== Homo sapiens DAPK1, Death-associated protein kinase 1 ==

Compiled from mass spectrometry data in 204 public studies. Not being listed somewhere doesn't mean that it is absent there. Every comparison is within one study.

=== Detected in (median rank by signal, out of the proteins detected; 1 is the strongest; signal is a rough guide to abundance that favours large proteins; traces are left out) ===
SK-MEL-2 cells; no. 700 of 6600 (1 study)
skin-derived mast cells; no. 810 of 4100 (1 study)
A549-hACE2 cells; no. 1100 of 6700 (1 study)
A549-hACE2 cells (Homo sapiens with Severe acute respiratory syndrome coronavirus 2); no. 1200 of 6700 (1 study)
proximal tubular epithelial cells; no. 1200 of 6400 (1 study)
ovarian tumor; no. 1300 of 6400 (1 study)
iPSC-derived microglia; no. 1300 of 6500 (3 studies, 110 to 3000)
A-498 cells; no. 1500 of 7400 (1 study)
SaOS-2 cells; no. 1400 of 7000 (1 study)
MEL202 R625G-DEG cells; no. 1900 of 7900 (1 study)
A549 cells (Homo sapiens with Influenza A virus); no. 2100 of 8800 (2 studies, 1500 to 2700)
A549 cells (Homo sapiens with Simian adenovirus Y25 with Severe acute respiratory syndrome coronavirus 2); no. 1800 of 6400 (1 study)
valve interstitial cells; no. 2000 of 7600 (1 study)
A549-ACE2 cells; no. 1900 of 6300 (1 study)
ARPE-19 cells; no. 2300 of 8300 (1 study)
glioma stem cells; no. 2100 of 7000 (1 study)
SKOV3-IP1 cells; no. 2000 of 6300 (1 study)
placental villi; no. 1500 of 3200 (1 study)
A673 cells; no. 2000 of 5900 (2 studies, 1200 to 2900)
induced neurons; no. 2200 of 6700 (4 studies, 1900 to 2600)
placental villi (Homo sapiens with Zika virus); no. 1500 of 3200 (1 study)
mesenchymal stem cells; no. 2200 of 6300 (1 study)
iPSC-derived astrocytes; no. 2500 of 6800 (2 studies, 1100 to 3900)
macrophages; no. 1900 of 3900 (1 study)
monocyte-derived macrophages; no. 2300 of 5700 (5 studies, 1500 to 3100)
circulating osteoprogenitor cells; no. 1700 of 2900 (1 study)
pleura; no. 2400 of 5500 (1 study)
brain microvascular endothelial cells; no. 2700 of 6500 (2 studies, 1800 to 3600)
nasal mucosa; no. 2100 of 4000 (1 study)
iPSC-derived macrophages; no. 2800 of 7200 (2 studies, 2500 to 3100)
A549 cells (Homo sapiens with Human adenovirus C serotype 5); no. 2500 of 5600 (1 study)
melanoma cells; no. 2900 of 7400 (1 study)
mature monocyte-derived dendritic cells; no. 2100 of 3800 (1 study)
pancreatic duct-like organoids; no. 2100 of 3900 (1 study)
keratinocytes; no. 2200 of 3800 (1 study)
1321N1 cells; no. 3700 of 11000 (1 study)
A549-ACE2 cells (Homo sapiens with Severe acute respiratory syndrome coronavirus 2); no. 2700 of 5500 (2 studies, 2200 to 3200)
HFFF-TERT fibroblasts (Homo sapiens with human cytomegalovirus); no. 3000 of 7300 (1 study)
embryoid bodies; no. 3000 of 7200 (1 study)
cortical organoids; no. 2800 of 6100 (1 study)
iPSC-derived retinal pigment epithelium; no. 3200 of 7600 (1 study)
OVCAR-8 cells; no. 3000 of 6600 (1 study)
liver metastasis; no. 3200 of 7000 (1 study)
K562 cells; no. 3400 of 7700 (4 studies, 2300 to 5500)
iPSC-derived neural cells; no. 3500 of 8300 (1 study)
vertebra bone marrow; no. 2900 of 5400 (1 study)
2-cell embryo; no. 3100 of 6100 (1 study)
embryonic stem cells; no. 3500 of 8000 (4 studies, 2700 to 4100)
LPS141 cells; no. 3200 of 6600 (1 study)
vertebra; no. 3000 of 5700 (1 study)
Calu-3 cells (Homo sapiens with Severe acute respiratory syndrome coronavirus 2); no. 3400 of 7400 (3 studies, 2500 to 4400)
D283 Med cells; no. 3900 of 9600 (1 study)
liver; no. 3300 of 6700 (2 studies, 3000 to 3600)
induced pluripotent stem cells; no. 3600 of 7800 (12 studies, middle half 2800 to 4400)
kidney tubular epithelial cells; no. 3900 of 9200 (1 study)
iPSC-derived neurons; no. 3500 of 7500 (4 studies, 2500 to 3900)
germinal vesicle oocytes; no. 3200 of 6000 (1 study)
SK-MEL-28 cells; no. 4200 of 11000 (1 study)
pelvis bone marrow; no. 3000 of 5500 (1 study)
monocyte-derived mature dendritic cells; no. 2600 of 3900 (1 study)
A549 cells; no. 3300 of 6500 (15 studies, middle half 2700 to 3800)
hCMEC/D3 cells; no. 3100 of 5500 (2 studies, 1900 to 4200)
endothelial colony forming cells; no. 3800 of 8300 (1 study)
hTERT RPE-1 cells; no. 3700 of 7800 (2 studies, 3400 to 3900)
SK-N-BE(2) cells; no. 3200 of 6000 (1 study)
prefrontal cortex; no. 3900 of 8500 (1 study)
BT-549 cells; no. 3700 of 7500 (1 study)
liver sinusoidal endothelial cells; no. 3500 of 6800 (1 study)
white matter; no. 3500 of 6900 (1 study)
Kasumi-1 cells; no. 2800 of 4500 (1 study)
synovial fibroblasts; no. 3300 of 6000 (1 study)
Calu-3 cells; no. 3700 of 7400 (2 studies, 3000 to 4400)
fibroblasts; no. 3500 of 6800 (1 study)
HaCaT cells; no. 4000 of 8400 (3 studies, 3400 to 5700)
cancer-associated fibroblasts; no. 3600 of 6700 (2 studies, 2800 to 4500)
SNU-423 cells; no. 3600 of 6600 (1 study)
Hep3B2.1-7 cells; no. 3700 of 6600 (1 study)
HPAC cells; no. 3500 of 6100 (1 study)
Caco-2 cells; no. 3900 of 7400 (1 study)
bone marrow plasma cells; no. 3500 of 5900 (1 study)
lung tumor; no. 3800 of 6800 (2 studies, 3100 to 4600)
KBM-7 cells; no. 4000 of 7500 (1 study)
A549-ACE2 cells (Homo sapiens with Severe acute respiratory syndrome-related coronavirus); no. 3200 of 4800 (1 study)
metastatic pancreatic ductal adenocarcinoma tumor; no. 3900 of 7000 (1 study)
HaCaT cells (Homo sapiens with Human alphaherpesvirus 1); no. 3600 of 5800 (1 study)
anterior lens capsule; no. 3500 of 5500 (1 study)
organotypic epidermis; no. 3900 of 6700 (1 study)
A549 cells (Homo sapiens with Influenza B virus); no. 3500 of 5300 (1 study)
fibroblasts (Homo sapiens with Human betaherpesvirus 5); no. 3900 of 6900 (1 study)
Caco-2 cells (Homo sapiens with Severe acute respiratory syndrome coronavirus 2); no. 4100 of 7400 (1 study)
MRC-5 cells; no. 3700 of 5900 (1 study)
induced hepatocytes; no. 3700 of 5900 (1 study)
skull; no. 3400 of 5100 (1 study)
pancreatic tumor; no. 4400 of 8200 (2 studies, 3700 to 5100)
MRC-5 cells (Homo sapiens with Simian adenovirus Y25 with Severe acute respiratory syndrome coronavirus 2); no. 3700 of 5900 (1 study)
Huh7 cells; no. 4600 of 8700 (4 studies, 3800 to 6000)
cancer cell lines; no. 4000 of 6600 (1 study)
neural progenitor cells; no. 4300 of 7500 (2 studies, 3600 to 5000)
placenta barrier model; no. 4200 of 7200 (1 study)
SW1990 cells; no. 4200 of 7000 (1 study)
kidney endothelial cells; no. 4700 of 8500 (1 study)
HFFF-TERT fibroblasts (Homo sapiens with Human betaherpesvirus 5); no. 4500 of 7800 (1 study)
HCT116 cells; no. 4600 of 8300 (2 studies, 3700 to 5600)
CD34+ hematopoietic stem/progenitor cells; no. 4300 of 7000 (1 study)
RCC4 cells; no. 4100 of 6300 (1 study)
lung endothelial cells; no. 4800 of 8500 (1 study)
hepatic stellate cells; no. 4200 of 6400 (1 study)
microglia; no. 4400 of 7200 (1 study)
medulloblastoma; no. 4700 of 8200 (1 study)
medulloblastoma tumor; no. 4800 of 8300 (1 study)
RKO cells; no. 4400 of 7000 (1 study)
synovial membrane; no. 4400 of 7000 (1 study)
Flp-In T-REx 293 cells; no. 4800 of 8300 (1 study)
HUVEC; no. 4600 of 7500 (2 studies, 4500 to 4700)
HEK293 Flp-In cells; no. 4900 of 8400 (1 study)
iPSC-derived cardiomyocytes; no. 5000 of 8800 (2 studies, 3800 to 6200)
HT-29 cells; no. 4800 of 8000 (2 studies, 4700 to 4800)
brain endothelial cells; no. 4900 of 8500 (1 study)
MDA-MB-468 cells; no. 5600 of 11000 (1 study)
HEK293 cells; no. 4900 of 8200 (5 studies, 4300 to 5500)
lentoid bodies; no. 5000 of 8700 (1 study)
aortic endothelial cells; no. 5000 of 8600 (1 study)
WM239A cells; no. 4600 of 7200 (1 study)
cholangiocytes; no. 4700 of 7500 (1 study)
cardiac endothelial cells; no. 5000 of 8400 (1 study)
liver endothelial cells; no. 5000 of 8400 (1 study)
HepG2 cells; no. 5000 of 8200 (5 studies, 2800 to 5700)
choroid plexus organoids; no. 4400 of 6300 (1 study)
cerebral organoids; no. 4900 of 7800 (1 study)
pancreatic islets; no. 4600 of 6900 (1 study)
iPSC-derived dopaminergic neurons; no. 5200 of 8800 (1 study)
Huh7 cells (Homo sapiens with Severe acute respiratory syndrome coronavirus 2); no. 4900 of 7600 (1 study)
293T cells; no. 4900 of 7600 (1 study)
293T cells (Homo sapiens with Severe acute respiratory syndrome coronavirus 2); no. 5000 of 7600 (1 study)
T-ALL cells; no. 5000 of 7500 (1 study)
SH-SY5Y cells; no. 4900 of 7100 (3 studies, 1200 to 5500)
hESC-derived organoids; no. 4900 of 7200 (1 study)
pancreatic neuroendocrine neoplasm; no. 4900 of 7000 (1 study)
BE(2)-C cells; no. 5100 of 7400 (1 study)
trophectoderm-like cells; no. 5500 of 8600 (1 study)
blood outgrowth endothelial cells; no. 5600 of 8300 (1 study)
foreskin fibroblasts; no. 5900 of 9000 (1 study)
HMC3 cells; no. 5700 of 8200 (1 study)
HEK293T cells; no. 6000 of 8800 (2 studies, 5100 to 6800)
MAST109 cells; no. 6000 of 8700 (1 study)
Mast97 cells; no. 6000 of 8700 (1 study)
lymphoma cell lines; no. 6200 of 9100 (1 study)
T-REx-293 cells; no. 6200 of 8900 (1 study)
LS180 cells; no. 7100 of 11000 (1 study)

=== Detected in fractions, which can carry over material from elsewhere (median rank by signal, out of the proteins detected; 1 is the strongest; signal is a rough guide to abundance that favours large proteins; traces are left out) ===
colorectal cancer organoids, culture medium; no. 450 of 3700 (1 study)
A549 cells, early endosomes (Homo sapiens with Influenza A virus); no. 900 of 7400 (1 study)
angular gyrus, sarkosyl-insoluble fraction; no. 1500 of 7500 (1 study)

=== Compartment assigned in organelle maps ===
nucleus (UniProt gives cytoplasm and cytoskeleton); NCI-H1568 cells

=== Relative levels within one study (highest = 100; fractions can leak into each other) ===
biliary tract cancer cell lines 100, thyroid cancer cells 84, bone cancer cell lines 79, upper aerodigestive tract cancer cell lines 73, down to prostate cancer cell lines 16
HCC1937 cells 100, HCC1187 cells 59, BT-549 cells 54, HCC70 cells 52, down to MCF7 cells 21
CAL-51 cells 100, HCC1143 cells 30, SUM149PT cells 26, MDA-MB-157 cells 22, down to T47D cells 11
induced pluripotent stem cells 100, embryoid bodies 70, foreskin fibroblasts 18
induced pluripotent stem cells 100, RKO cells 39, HT-29 cells 34
embryonic stem cells 100, embryoid bodies 61, foreskin fibroblasts 45
embryonic stem cells 100, embryoid bodies 95, foreskin fibroblasts 55
COG-LL-356h cells 100, HPB-ALL cells 85, CCRF-HSB-2 cells 70, CCRF-SB cells 55, down to TANOUE cells 9
RPE1 cells 100, U2OS cells 49, HCT116 cells 44, HEK293T cells 27
fractions of neural stem cells: nucleus 100, whole 44, cytosol 33

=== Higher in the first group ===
human 22Rv1 prostate cancer cells vs human RWPE-1 benign prostate epithelial cells | 22Rv1 prostate cancer cells vs benign RWPE-1 cells, both in MEM | 2.5× (n=3)
surgically resected breast tissue from patients with triple-negative breast cancer | triple-negative breast tumor vs matched adjacent non-tumor tissue | 1.8× (n=9)
human HCC827 lung adenocarcinoma cells | gefitinib-resistant HCC827/GR vs parental HCC827 | 7.3× (n=3)
human HEK293T cells | chronic heat stress 39 °C for 1 day vs 37 °C, wild type | 2× (n=3)
human HEK293T cells | chronic heat stress 39 °C for 4 days vs 37 °C, wild type | 2.9× (n=3)
human HEK293T cells | chronic heat stress 39 °C for 4 days vs 37 °C, Hsp90α knockout | 1.9× (n=3)
human HEK293T cells | chronic heat stress 39 °C for 4 days vs 37 °C, Hsp90β knockout | 1.6× (n=3)
hepatic progenitor cells (day 9 of differentiation) derived from human embryonic stem cells | HNF4A DNA-binding domain deletion vs wild type, at day 9 | quantified only in Day 9 DBD mutant (n=4)
human HT-29 colorectal adenocarcinoma cells | 25 µM mitragynine (24 h) vs DMSO vehicle | quantified only in 25 µM mitragynine (n=5)
H9 human embryonic stem cells differentiating into induced neurons by NGN2 induction | day 1 vs day 0 of neuronal differentiation | 2× (n=2)
H9 human embryonic stem cells differentiating into induced neurons by NGN2 induction | day 2 vs day 0 of neuronal differentiation | 2.6× (n=2)
H9 human embryonic stem cells differentiating into induced neurons by NGN2 induction | day 4 vs day 0 of neuronal differentiation | 2.3× (n=2)
H9 human embryonic stem cells differentiating into induced neurons by NGN2 induction | day 6 vs day 0 of neuronal differentiation | 2.6× (n=2); this study has 3 more such comparisons
human iPSC-derived NGN2-induced glial-free excitatory neurons (igNeurons) differentiated from iPSCs | 9 days of differentiation vs undifferentiated iPSCs | 1.8× (n=3)
human iPSC-derived cells carrying doxycycline-inducible NGN2, cultured feeder-free | day 7 of neuronal induction vs undifferentiated iPSCs | 2.3× (n=3)
human iPSC-derived cells carrying doxycycline-inducible NGN2, cultured feeder-free | day 14 of neuronal induction vs undifferentiated iPSCs | 2.2× (n=3)
human induced pluripotent stem cells differentiated into keratinocytes in culture | passage 0 vs day 17 of differentiation | 3.5× (n=5)
human KOLF2.1J iPSCs differentiated into neurons in culture | day 7 of neuronal differentiation vs undifferentiated iPSCs | 3.1× (n=5)
human KOLF2.1J iPSCs differentiated into neurons in culture | day 10 of neuronal differentiation vs undifferentiated iPSCs | 3.2× (n=5)
human KOLF2.1J iPSCs differentiated into neurons in culture | day 14 of neuronal differentiation vs undifferentiated iPSCs | 3.5× (n=5)
human KOLF2.1J iPSCs differentiated into neurons in culture | day 21 of neuronal differentiation vs undifferentiated iPSCs | 3.3× (n=5)
human KOLF2.1J iPSCs differentiated into neurons in culture | day 28 of neuronal differentiation vs undifferentiated iPSCs | 2.8× (n=5)
human NGN3-inducible iPSC-derived neurons (NGN3m line) differentiated in culture | day 5 vs day 0 of doxycycline-induced NGN3 differentiation | 8.5× (n=3)
human NGN3-inducible iPSC-derived neurons (NGN3m line) differentiated in culture | day 5 vs day 3 of doxycycline-induced NGN3 differentiation | 4.6× (n=3)
human Ff-I01 iPSCs differentiated into hepatocyte-like cells in 2D culture | day 4 of differentiation vs day 0 iPSCs | 1.4× (n=2)
human Ff-I01 iPSCs differentiated into hepatocyte-like cells in 2D culture | day 7 of differentiation vs day 0 iPSCs | 1.7× (n=3)
human Ff-I01 iPSCs differentiated into hepatocyte-like cells in 2D culture | day 9 of differentiation vs day 0 iPSCs | 1.6× (n=3)
human Ff-I01 iPSCs differentiated into hepatocyte-like cells in 2D culture | day 11 of differentiation vs day 0 iPSCs | 1.8× (n=3)
human Ff-I01 iPSCs differentiated into hepatocyte-like cells in 2D culture | day 13 of differentiation vs day 0 iPSCs | 2.5× (n=3)
immortalized human KM155C25 skeletal muscle satellite cells | differentiation day 1 (24 h) vs proliferating myoblasts (day -1) | 1.7× (n=3)
immortalized human KM155C25 skeletal muscle satellite cells | differentiation day 2 (48 h) vs proliferating myoblasts (day -1) | 1.7× (n=3)
immortalized human KM155C25 skeletal muscle satellite cells | differentiation day 3 (72 h) vs proliferating myoblasts (day -1) | 1.5× (n=3)
immortalized human KM155C25 skeletal muscle satellite cells | differentiation day 4 (96 h) vs proliferating myoblasts (day -1) | 1.5× (n=3)
human LNCaP prostate cancer cells vs human RWPE-1 benign prostate epithelial cells | LNCaP prostate cancer cells vs benign RWPE-1 cells, both in MEM | 1.7× (n=3)
human LUHMES cells differentiated towards neurons in culture | day 15 of differentiation vs day 0, wild type | 2.2× (n=3)
human POE Ewing sarcoma cells with doxycycline-inducible EWSR1-FLI1 shRNA | doxycycline-induced EWSR1-FLI1 knockdown vs untreated | 2× (n=3)
human RD-ES Ewing sarcoma cells with doxycycline-inducible EWSR1-FLI1 shRNA | doxycycline-induced EWSR1-FLI1 knockdown vs untreated | 1.5× (n=3)
human ReNcell neural stem cells differentiated into neurons | day 3 vs day 0 of neuronal induction, 2D culture | 1.4× (n=2)
human ReNcell neural stem cells differentiated into neurons | day 8 vs day 0 of neuronal induction, 2D culture | 1.7× (n=2)
human ReNcell neural stem cells differentiated into neurons | day 18 vs day 0 of neuronal induction, 2D culture | 1.4× (n=2)
human ReNcell neural stem cells differentiated into neurons | day 3 vs day 0 of neuronal induction, 3D culture | 1.9× (n=2); this study has 2 more such comparisons
human SH-SY5Y neuroblastoma cells | differentiated vs undifferentiated, wild type | 3.5× (n=3)
human naive pluripotent stem cells differentiated in 2D culture toward trophectoderm | 2% DMSO vs N2B27 medium without DMSO | 1.7×

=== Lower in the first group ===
human A549 cells | PR8 wild-type influenza A virus infection vs mock | 2.1× (n=6)
human A673 Ewing sarcoma cells with doxycycline-inducible EWSR1-FLI1 shRNA | doxycycline-induced EWSR1-FLI1 knockdown vs untreated | 1.7× (n=3)
human Calu-3 cells | SARS-CoV-2 infection (24 h) vs mock | 1.3× (n=3)
human CHLA-25 Ewing sarcoma cells with doxycycline-inducible EWSR1-ERG shRNA | doxycycline-induced EWSR1-ERG knockdown vs untreated | 1.5× (n=3)
human Daoy medulloblastoma cells | LIN28B siRNA vs non-targeting control siRNA | 1.7× (n=3)
embryoid bodies differentiated from human hi12 iPSCs vs human hi12 induced pluripotent stem cells | embryoid bodies vs iPSCs | 1.3× (n=3)
embryoid bodies differentiated from human H9 embryonic stem cells vs human H9 embryonic stem cells | embryoid body differentiation vs undifferentiated stem cells | 1.6× (n=3)
human HEK293 cells | ATP5F1B knockout vs wild type | 1.9× (n=3)
human HEK293T cells | MARCHF6 knockout vs non-targeting control | 1.4× (n=3)
human iPSC-derived NGN2-induced glial-free excitatory neurons (igNeurons) differentiated from iPSCs | day 40 neurons vs undifferentiated iPSCs | 1.6× (n=3)
human iPSC-derived endothelial cells vs human induced pluripotent stem cells | iPSC-derived endothelial cells (day 21) vs undifferentiated iPSCs | 4.7× (n=3)
human induced pluripotent stem cells differentiated into keratinocytes in culture | day 17 of differentiation vs day 0 | 1.9× (n=5)
human iPSC-derived (KOLF2.1J) neurons differentiated for 21 days | HSV-1 (MOI 0.1, 5 days) vs mock infection | 2.3× (n=3)
human iPSC-derived (KOLF2.1J) neurons differentiated for 21 days | HSV-1 (MOI 1, 5 days) vs mock infection | 2.4× (n=3)
human iPSC-derived (KOLF2.1J) neurons differentiated for 21 days | HSV-1 (MOI 5, 5 days) vs mock infection | 2.2× (n=3)
human KGN granulosa tumor cells | PUM2 siRNA vs non-targeting siRNA | 1.7× (n=3)
human mesenchymal stem cells during induced adipogenic differentiation | day 2 vs day 0 of adipogenic induction, no inhibitor | 2× (n=3)
human MM.1S multiple myeloma cells | E14 (1 µM, 18 h) vs DMSO | 2× (n=4)
human VL-17A cells (HepG2 derivative overexpressing alcohol dehydrogenase and CYP2E1) | 100 mM ethanol for 48 h vs untreated | 1.9× (n=5)

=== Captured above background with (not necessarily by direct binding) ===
streptavidin pull-downs of biotinylated proteins from CD9-knockout human A549 lung epithelial cells | CD9-TurboID vs cytosolic TurboID, 30 min biotin | quantified only in CD9 uninfected 30 min (n=3)
streptavidin pull-downs of biotinylated proteins from CD9-knockout human A549 lung epithelial cells | CD9-TurboID vs cytosolic TurboID, 60 min biotin | quantified only in CD9 uninfected 60 min (n=3)
streptavidin pull-downs of biotinylated proteins from CD9-knockout human A549 lung epithelial cells | CD9-TurboID vs cytosolic TurboID, 240 min biotin | quantified only in CD9 uninfected 240 min (n=3)
anti-FLAG pull-downs from human HEK293T cells | RPL19-9xFLAG pull-down vs parental HEK293T pull-down | 2.2× (n=4)
native mononucleosome chromatin immunoprecipitates from human HEK293T cells | VPS72 antibody IP vs GFP antibody IP | quantified only in VPS72 IP (n=2)
anti-AAK1 immunoprecipitates from human hTERT RPE1 cells | anti-AAK1 IP from wild-type vs AAK1 knockout cells | 8.2× (n=4)
anti-MFN2 immunoprecipitations from human MShef11 embryonic stem cells vs anti-IgG control immunoprecipitations from human MShef11 embryonic stem cells | MFN2 pull-down vs IgG control pull-down, in wild-type cells | 3.2× (n=3)

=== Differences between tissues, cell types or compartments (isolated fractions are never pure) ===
Homo sapiens A549 cells | late vs early endosomes, infected without amphotericin B | 3.3× lower (n=3)
Homo sapiens | fibroblasts vs iPSCs | 5.5× lower (n=3)
Homo sapiens | foreskin fibroblasts vs H9 embryonic stem cells | 2.2× lower (n=3)
Homo sapiens | foreskin fibroblasts vs HS980 embryonic stem cells | 1.8× lower (n=3)
Homo sapiens | immortalized HCMEC/D3 cells vs primary HBMVEC | 3.5× lower (n=3)
Homo sapiens | HT-29 cells vs iPSCs | 2.9× lower (n=3)
human neural stem cells | nucleus vs whole cell input | 2.3× higher (n=4)
human neural stem cells | nucleus vs cytosol | 3× higher (n=4)
Homo sapiens | RKO cells vs iPSCs | 2.6× lower (n=3)
Homo sapiens | skull vs pelvis | 1.5× higher (n=15)
Homo sapiens | fibroblast-like synoviocytes vs mesenchymal stromal cells | 3.9× higher (n=5)

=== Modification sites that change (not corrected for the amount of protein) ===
S289 phosphorylation (P53355): human retinal pigment epithelial cells | USP7 inhibitor (2 h) vs untreated | 1.4× lower (n=3)
S289 phosphorylation (P53355): human retinal pigment epithelial cells | USP7 inhibitor (4 h) vs untreated | 1.6× lower (n=2)
S289 phosphorylation (P53355): human RPE1 epithelial cells | DYRK1B-SFB overexpression (doxycycline, 36 h) vs DYRK1B control line | 1.5× higher (n=2)
S289 phosphorylation (P53355): human RPE-1 retinal pigment epithelial cells | DYRK1A(WT)-SFB overexpression vs parental | 1.5× higher (n=4)
S289 phosphorylation (P53355): human RPE-1 retinal pigment epithelial cells | kinase-dead DYRK1A(K188R)-SFB vs wild-type DYRK1A-SFB overexpression | 2× lower (n=4)
S368 phosphorylation (P53355): human ML-1 cells | 10% serum (10 min) vs untreated | 17× lower (n=4)
S696 phosphorylation (P53355): human 5637 bladder cancer cells | hypoxia and glucose deprivation vs normoxia and glucose-replete | 1.8× higher (n=3)
S696 phosphorylation (P53355): human DLD-1 cells | 10% serum (10 min) vs untreated | 1.9× lower (n=4)
S696 phosphorylation (P53355): human HepG2 cells | 10% serum (10 min) vs untreated | 1.9× lower (n=4)
S725 phosphorylation (P53355): human pluripotent stem cells differentiating into cerebral organoids | 4 days vs 0 min of differentiation | 1.5× lower (n=4)
S760 phosphorylation (P53355): human HepG2 cells | 10% serum (10 min) vs untreated | 14× higher (n=4)
S760 phosphorylation (P53355): human ML-1 cells | 10% serum (10 min) vs untreated | 39× lower (n=4)